**VAT1 – Synaptic vesicle membrane protein VAT-1 homolog, Homo sapiens [Q99536] (entries 1 to 289 of 1449)**

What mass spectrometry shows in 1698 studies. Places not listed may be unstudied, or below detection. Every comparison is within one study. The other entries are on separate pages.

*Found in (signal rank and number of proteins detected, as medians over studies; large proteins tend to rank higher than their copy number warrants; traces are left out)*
- adipose tissue mast cells | rank 9 of 3000 (1 study)
- skin mast cells | rank 9 of 2900 (1 study)
- induced hepatocytes | rank 27 of 5900 (1 study)
- iris | rank 25 of 2800 (1 study)
- LX-2 cells | rank 46 of 7300 (2 studies, 27 to 65)
- cardiac endothelial cells | rank 51 of 8400 (1 study)
- hepatocyte-like cells | rank 33 of 3300 (1 study)
- gingival fibroblasts (Homo sapiens with Human alphaherpesvirus 1) | rank 43 of 5200 (1 study)
- lung endothelial cells | rank 57 of 8500 (1 study)
- blood outgrowth endothelial cells | rank 59 of 8300 (1 study)
- kidney endothelial cells | rank 61 of 8500 (1 study)
- MNT-1 cells | rank 52 of 5800 (2 studies, 39 to 65)
- SK-MEL-2 cells | rank 57 of 6600 (1 study)
- liver endothelial cells | rank 73 of 8400 (1 study)
- K029A cells | rank 65 of 6600 (1 study)
- brain endothelial cells | rank 83 of 8500 (1 study)
- RPMI 8226 cells | rank 36 of 1600 (1 study)
- HCCLM3 cells | rank 71 of 5800 (1 study)
- microglia | rank 80 of 7200 (1 study)
- lung microvascular endothelial cells | rank 65 of 4600 (1 study)
- UPMM2 cells | rank 54 of 3000 (1 study)
- UPMD2 cells | rank 59 of 3200 (1 study)
- osteoblasts | rank 89 of 7100 (1 study)
- UPMM3 cells | rank 61 of 3200 (1 study)
- iPSC-derived midbrain dopaminergic neurons | rank 92 of 6800 (2 studies, 40 to 140)
- pheochromocytoma cells | rank 68 of 3600 (1 study)
- hepatic stellate cells | rank 98 of 6400 (1 study)
- paraganglioma | rank 76 of 3500 (1 study)
- endothelial colony forming cells | rank 120 of 8300 (1 study)
- Tig120 fibroblasts | rank 79 of 3500 (1 study)
- dermal fibroblasts | rank 110 of 5300 (10 studies, middle half 90 to 120)
- OMM2.5 cells | rank 84 of 3400 (1 study)
- UMRC-2 cells | rank 72 of 2400 (1 study)
- skin-derived mast cells | rank 94 of 4100 (1 study)
- adrenal medulla | rank 74 of 2400 (1 study)
- retinal pigment epithelium | rank 130 of 7100 (1 study)
- liver metastasis | rank 130 of 7000 (1 study)
- pancreatic neuroendocrine neoplasm | rank 130 of 7000 (1 study)
- LPS141 cells | rank 130 of 6600 (1 study)
- 92-1 cells | rank 87 of 2900 (1 study)
- JHOC-5 cells | rank 130 of 6900 (2 studies, 28 to 240)
- iPSC-derived macrophages | rank 110 of 4500 (4 studies, 63 to 330)
- brainstem | rank 110 of 4000 (1 study)
- placenta barrier model | rank 140 of 7000 (1 study)
- melanoma tumor | rank 89 of 2700 (1 study)
- adrenal gland | rank 140 of 6300 (3 studies, 5 to 540)
- iPSC-derived endothelial cells | rank 150 of 6700 (1 study)
- melanoma | rank 160 of 7300 (3 studies, 19 to 240)
- liver sinusoidal endothelial cells | rank 150 of 6800 (1 study)
- iPSC-derived dopaminergic neurons | rank 180 of 8800 (1 study)
- blood neutrophils | rank 120 of 3500 (10 studies, middle half 98 to 130)
- kidney tubules | rank 140 of 5000 (1 study)
- macrophages | rank 120 of 3600 (2 studies, 26 to 220)
- pluripotent stem cell-derived neurons | rank 130 of 4100 (1 study)
- aortic endothelial cells | rank 160 of 6100 (2 studies, 99 to 220)
- hepatic progenitor cells | rank 120 of 3400 (1 study)
- olfactory neuroepithelial cells | rank 110 of 2900 (1 study)
- SK-MEL-28 cells | rank 170 of 7000 (2 studies, 100 to 240)
- testicular peritubular cells | rank 110 of 2600 (2 studies, 61 to 160)
- induced neurons | rank 160 of 5900 (5 studies, 66 to 1900)
- WM-266-4 cells | rank 110 of 2500 (1 study)
- trigeminal ganglion | rank 110 of 2300 (1 study)
- HUVEC | rank 170 of 6000 (7 studies, 63 to 260)
- iPSC-derived retinal pigment epithelium | rank 200 of 7600 (1 study)
- mature monocyte-derived dendritic cells | rank 140 of 3800 (1 study)
- trophectoderm-like cells | rank 220 of 8600 (1 study)
- breast milk | rank 21 of 78 (1 study)
- DU145 cells | rank 190 of 6200 (2 studies, 180 to 200)
- mature monocyte-derived dendritic cells (Homo sapiens with human herpesvirus 1) | rank 150 of 3800 (1 study)
- ovary | rank 150 of 3600 (2 studies, 87 to 210)
- EA.hy926 cells | rank 220 of 7900 (2 studies, 190 to 250)
- neutrophils | rank 130 of 2900 (5 studies, 97 to 140)
- bone marrow mesenchymal stromal cells | rank 170 of 4800 (2 studies, 120 to 220)
- CaOV3 cells | rank 180 of 5000 (1 study)
- lung adenocarcinoma cells | rank 190 of 5600 (3 studies, 83 to 840)
- thoracic aorta | rank 210 of 6800 (1 study)
- skeletal muscle myotubes | rank 150 of 3400 (2 studies, 50 to 250)
- RCC4 cells | rank 200 of 6300 (1 study)
- WM239A cells | rank 220 of 7200 (1 study)
- cardiac fibroblasts | rank 150 of 3200 (2 studies, 120 to 180)
- cultured adipocytes | rank 210 of 6000 (1 study)
- intestinal organoid monolayers (Homo sapiens with microbial community) | rank 210 of 6300 (1 study)
- monocyte-derived macrophages | rank 160 of 3400 (11 studies, middle half 96 to 260)
- glioblastoma tumor | rank 150 of 3100 (1 study)
- myospheres | rank 130 of 2500 (1 study)
- monocyte-derived mature dendritic cells (Homo sapiens with Human alphaherpesvirus 1) | rank 170 of 3900 (1 study)
- IGROV1 cells | rank 200 of 5200 (1 study)
- monocyte-derived mature dendritic cells | rank 170 of 3900 (1 study)
- hCMEC/D3 cells | rank 200 of 5500 (2 studies, 110 to 300)
- brain organoids (Homo sapiens with Oropouche virus) | rank 200 of 5200 (1 study)
- organotypic epidermis | rank 230 of 6700 (1 study)
- gastric tumor tissue | rank 110 of 1500 (1 study)
- limbal epithelial stem cells | rank 180 of 4100 (1 study)
- exocrine pancreas | rank 220 of 5800 (2 studies, 190 to 240)
- lentoid bodies | rank 260 of 8700 (1 study)
- synovial fibroblasts | rank 130 of 2200 (3 studies, 130 to 480)
- KURAMOCHI cells | rank 200 of 5100 (1 study)
- aortic valve | rank 180 of 3800 (1 study)
- brown adipocytes | rank 160 of 3100 (1 study)
- bone marrow stromal cells | rank 160 of 2800 (2 studies, 130 to 180)
- iPSC-derived neurons | rank 240 of 6800 (6 studies, 98 to 520)
- monocyte-derived mature dendritic cells (Homo sapiens with Human alphaherpesvirus 2) | rank 190 of 3900 (1 study)
- brain microvascular endothelial cells | rank 210 of 4900 (5 studies, 150 to 240)
- mature monocyte-derived dendritic cells (Homo sapiens with human herpesvirus 2) | rank 190 of 3800 (1 study)
- proximal tubular epithelial cells | rank 240 of 6400 (1 study)
- articular chondrocytes | rank 200 of 4000 (2 studies, 130 to 260)
- iPSC-derived cortical neurons | rank 230 of 5500 (2 studies, 37 to 430)
- ES-2 cells | rank 220 of 4800 (1 study)
- U-87 MG cells | rank 230 of 5200 (4 studies, 120 to 580)
- naive pluripotent stem cells | rank 210 of 4300 (1 study)
- kidney tubular epithelial cells | rank 320 of 9200 (1 study)
- A1847 cells | rank 220 of 4400 (1 study)
- ECRF24 cells | rank 190 of 3300 (1 study)
- H441 cells | rank 290 of 7600 (3 studies, 99 to 770)
- low-density neutrophils | rank 190 of 3200 (1 study)
- granulosa cells | rank 220 of 4000 (4 studies, 150 to 270)
- trophoblast stem cells | rank 250 of 5200 (2 studies)
- jejunal enteroids | rank 280 of 6700 (1 study)
- anterior lens capsule | rank 260 of 5500 (1 study)
- circulating osteoprogenitor cells | rank 190 of 2900 (1 study)
- urinary bladder | rank 240 of 4600 (1 study)
- medulloblastoma | rank 320 of 7700 (2 studies, 250 to 390)
- craniopharyngioma | rank 220 of 3600 (1 study)
- 451Lu cells | rank 230 of 4000 (1 study)
- iPSC-derived microglia | rank 250 of 4800 (4 studies, 41 to 1600)
- Panc 10.05 cells | rank 270 of 5500 (1 study)
- iPSC-derived astrocytes | rank 300 of 6800 (4 studies, 110 to 570)
- low-grade serous ovarian carcinoma cell lines | rank 270 of 5500 (1 study)
- vertebra | rank 280 of 5700 (1 study)
- meibomian gland carcinoma cells | rank 230 of 3800 (1 study)
- iPSC-derived myoblasts | rank 290 of 5700 (1 study)
- peritoneum | rank 69 of 320 (1 study)
- Hs 578T cells | rank 290 of 5600 (2 studies, 240 to 340)
- trophectoderm stem cells | rank 210 of 3000 (1 study)
- skin fibroblasts | rank 240 of 3900 (10 studies, middle half 160 to 290)
- PSN1 cells | rank 370 of 8900 (1 study)
- AGS cells | rank 280 of 5300 (3 studies, 240 to 300)
- iPSC-derived midbrain progenitor cells | rank 320 of 6700 (1 study)
- pancreatic islets | rank 270 of 4700 (3 studies, 36 to 1100)
- colon cancer cells | rank 310 of 6100 (1 study)
- SW1990 cells | rank 340 of 7000 (1 study)
- dermis | rank 190 of 2300 (3 studies, 42 to 280)
- lung tumor | rank 280 of 4700 (5 studies, 120 to 380)
- dental pulp stem cells | rank 270 of 4400 (1 study)
- pelvis | rank 300 of 5400 (1 study)
- white blood cells | rank 190 of 2100 (2 studies, 180 to 200)
- cardiac microtissue | rank 240 of 3300 (1 study)
- substantia nigra | rank 240 of 3200 (4 studies, 110 to 280)
- HCA2 fibroblasts | rank 180 of 2000 (1 study)
- skin organoid epidermis | rank 350 of 7100 (1 study)
- glioma stem cells | rank 350 of 7000 (3 studies, 220 to 480)
- VL-17A cells | rank 330 of 6100 (1 study)
- bone marrow stromal stem cells | rank 260 of 3700 (1 study)
- cytotrophoblast progenitor cells | rank 230 of 2900 (1 study)
- EGI-1 cells | rank 320 of 5800 (1 study)
- KGN cells | rank 270 of 4100 (3 studies, 170 to 570)
- pluripotent stem cells | rank 320 of 5600 (1 study)
- dermal lymphatic endothelial cells | rank 300 of 4600 (1 study)
- alveoli | rank 160 of 1400 (1 study)
- OVCAR-8 cells | rank 340 of 6000 (3 studies, 220 to 900)
- olfactory mucosa | rank 250 of 3300 (1 study)
- valve interstitial cells | rank 380 of 7600 (1 study)
- C3A cells | rank 260 of 3400 (1 study)
- skin tumor | rank 260 of 3500 (2 studies, 180 to 350)
- HepG2 cells | rank 340 of 5700 (22 studies, middle half 220 to 420)
- medulloblastoma tumor | rank 410 of 8300 (1 study)
- cultured breast cell line | rank 370 of 6900 (1 study)
- SK-MEL-239 cells | rank 310 of 4700 (1 study)
- umbilical vein endothelial cells | rank 290 of 4100 (6 studies, 150 to 710)
- subcutaneous adipose tissue | rank 250 of 3100 (4 studies, 230 to 720)
- HL-60 cells | rank 310 of 4600 (6 studies, 230 to 1200)
- mature scar | rank 170 of 1400 (1 study)
- brainstem organoids | rank 250 of 3000 (1 study)
- MOLT-16 cells | rank 270 of 3400 (1 study)
- vestibular schwannoma | rank 110 of 530 (1 study)
- fibroblastic foci | rank 210 of 2000 (2 studies, 180 to 240)
- hTERT-BJ-5ta fibroblasts | rank 230 of 2300 (1 study)
- coronary artery smooth muscle cells | rank 280 of 3600 (2 studies, 180 to 390)
- aortic smooth muscle cells | rank 340 of 5300 (1 study)
- adipose-derived stem cells | rank 260 of 3100 (1 study)
- cortical organoids | rank 330 of 4800 (5 studies, 190 to 700)
- HSB-2 cells | rank 280 of 3300 (1 study)
- lung alveoli | rank 200 of 1700 (1 study)
- carotid artery | rank 220 of 2200 (1 study)
- HFF-1 cells | rank 330 of 4700 (4 studies, 160 to 450)
- giant cell tumor of bone cells | rank 410 of 7000 (1 study)
- peripheral nerve | rank 100 of 450 (1 study)
- AsPC-1 cells | rank 310 of 4000 (3 studies, 270 to 500)
- HFF-1 cells (Homo sapiens with Human betaherpesvirus 5) | rank 350 of 5100 (1 study)
- foreskin fibroblasts | rank 270 of 3000 (3 studies, 84 to 640)
- Jurkat cells | rank 370 of 5600 (19 studies, middle half 240 to 470)
- endometrial stromal cells | rank 170 of 1300 (1 study)
- brain | rank 350 of 5100 (3 studies, 68 to 360)
- BEAS-2B cells | rank 250 of 2500 (3 studies, 240 to 400)
- leukocytes | rank 150 of 880 (1 study)
- NB1 cells | rank 450 of 8300 (2 studies, 290 to 610)
- coronary artery endothelial cells | rank 310 of 3900 (4 studies, 200 to 400)
- rectal cancer | rank 320 of 4000 (1 study)
- adipose-derived mesenchymal stromal cells | rank 38 of 57 (1 study)
- MDA-MB-415 cells | rank 320 of 4000 (1 study)
- pancreatic tumor | rank 360 of 5100 (4 studies, 230 to 430)
- olfactory bulb | rank 280 of 3000 (2 studies, 180 to 380)
- cholangiocytes | rank 440 of 7500 (1 study)
- AC16 cells | rank 410 of 6500 (2 studies, 360 to 450)
- H4 cells | rank 360 of 5100 (1 study)
- mesenchymal stem cells | rank 350 of 4800 (4 studies, 180 to 1200)
- thyroid gland | rank 320 of 4000 (3 studies, 310 to 420)
- 3D bone model | rank 300 of 3300 (1 study)
- ACHN cells | rank 300 of 3400 (1 study)
- NCI-H2030 cells | rank 380 of 5600 (2 studies, 330 to 440)
- vertebra bone marrow | rank 380 of 5400 (1 study)
- WI-38 cells | rank 260 of 2500 (1 study)
- colon submucosa/wall | rank 280 of 3000 (1 study)
- SCaBER cells | rank 380 of 5400 (1 study)
- LGG275 astrocytoma cells | rank 380 of 5300 (1 study)
- SK-HEP-1 cells | rank 320 of 3600 (1 study)
- epithelium overlying fibroblastic foci | rank 260 of 2500 (1 study)
- bone marrow mesenchymal stem cells | rank 330 of 4000 (3 studies, 120 to 1000)
- podocytes | rank 270 of 2700 (2 studies, 180 to 360)
- QBI-293 cells | rank 440 of 7000 (1 study)
- pelvis bone marrow | rank 390 of 5500 (1 study)
- neural stem cells | rank 490 of 8400 (2 studies, 220 to 760)
- femoral artery | rank 320 of 3600 (1 study)
- breast | rank 250 of 2300 (6 studies, 160 to 660)
- HMEC-1 cells | rank 310 of 3300 (1 study)
- THP-1 macrophages | rank 340 of 4000 (10 studies, middle half 290 to 430)
- HCC1937 cells | rank 340 of 4100 (1 study)
- patient-derived tumoroids | rank 440 of 6600 (1 study)
- prostate cancer organoids | rank 460 of 7100 (1 study)
- intrahepatic cholangiocarcinoma cell lines | rank 280 of 2700 (1 study)
- visceral adipose tissue | rank 260 of 2300 (3 studies, 240 to 280)
- NIH:OVCAR-3 cells | rank 380 of 4900 (1 study)
- cerebral organoids | rank 400 of 5400 (9 studies, middle half 360 to 630)
- MEG-01 cells | rank 470 of 7300 (2 studies, 340 to 600)
- A-498 cells | rank 400 of 5300 (2 studies, 330 to 470)
- IMR-90 cells | rank 480 of 7500 (1 study)
- HepAD38 cells | rank 360 of 4400 (1 study)
- menstrual blood-derived mesenchymal stem cells | rank 200 of 1300 (1 study)
- choroid plexus organoids | rank 440 of 6300 (1 study)
- fibroblasts (Homo sapiens with human cytomegalovirus) | rank 450 of 6600 (1 study)
- BJ-5ta cells | rank 450 of 6400 (1 study)
- 1321N1 cells | rank 580 of 11000 (1 study)
- pancreatic tumor stroma | rank 250 of 1900 (1 study)
- ERα-CALUX cells | rank 390 of 4700 (1 study)
- induced pluripotent stem cells | rank 470 of 7000 (20 studies, middle half 360 to 680)
- OMM2.3 cells | rank 320 of 3300 (1 study)
- kidney tubulointerstitium | rank 470 of 6800 (1 study)
- bronchial epithelial cells (Homo sapiens with Severe acute respiratory syndrome-related coronavirus) | rank 420 of 5400 (1 study)
- anus | rank 290 of 2600 (1 study)
- dermal microvascular endothelial cells | rank 470 of 6700 (2 studies, 240 to 700)
- pancreatic β-like cell spheroids | rank 280 of 2400 (1 study)
- MEL202 R625G-DEG cells | rank 510 of 7900 (1 study)
- SNU-475 cells | rank 180 of 1000 (1 study)
- iPSC-derived skeletal muscle cells | rank 200 of 1200 (1 study)
- pancreatic duct-like organoids | rank 420 of 5200 (2 studies, 280 to 560)
- HFFF-TERT fibroblasts (Homo sapiens with Human betaherpesvirus 5) | rank 480 of 7000 (2 studies, 260 to 710)
- dental pulp | rank 170 of 870 (1 study)
- peripheral blood leukocytes | rank 370 of 4100 (1 study)
- 2102Ep cells | rank 330 of 3200 (1 study)
- endothelial cells | rank 300 of 2700 (2 studies, 46 to 560)
- NT2 cells | rank 460 of 6100 (2 studies, 390 to 520)
- sural nerve | rank 180 of 920 (1 study)
- white matter | rank 300 of 2600 (5 studies, 120 to 790)
- skin | rank 250 of 1800 (15 studies, middle half 180 to 310)
- Huh1 cells | rank 450 of 5900 (2 studies, 380 to 530)
- gingival crevicular fluid (Homo sapiens with microbial community) | rank 290 of 2500 (1 study)
- meningioma | rank 210 of 1300 (2 studies, 150 to 280)
- differentiated neurons | rank 340 of 3200 (1 study)
- testis | rank 370 of 3900 (2 studies, 200 to 540)
- MRC-5 cells (Homo sapiens with Simian adenovirus Y25 with Severe acute respiratory syndrome coronavirus 2) | rank 460 of 5900 (1 study)
- iPSC-derived podocytes | rank 350 of 3400 (1 study)
- bone marrow mesenchymal progenitor cells | rank 350 of 3500 (1 study)
- muscle-tendon tissue | rank 330 of 3000 (1 study)
- lung | rank 330 of 3100 (11 studies, middle half 220 to 410)
- spleen | rank 340 of 3200 (1 study)
- leukemic stem/progenitor cells | rank 540 of 7800 (1 study)
- double-positive cells | rank 460 of 5800 (1 study)
- fibroblasts | rank 460 of 5700 (6 studies, 48 to 790)
- OVCAR-3 cells | rank 530 of 7300 (3 studies, 510 to 1400)
- spinal cord | rank 180 of 820 (1 study)
- skull | rank 400 of 4200 (2 studies, 320 to 480)
- myotubes | rank 310 of 2500 (3 studies, 150 to 870)
- telencephalic organoids | rank 480 of 5900 (1 study)
- A549-ACE2 cells (Homo sapiens with Severe acute respiratory syndrome-related coronavirus) | rank 470 of 5700 (1 study)
- MOLM-13 cells | rank 480 of 5800 (3 studies, 450 to 1000)
- mammary xenograft tumor (Homo sapiens with Mus musculus) | rank 560 of 8100 (1 study)
- subplate | rank 180 of 830 (1 study)
- tumor | rank 500 of 6200 (1 study)
- stratum corneum | rank 380 of 3500 (1 study)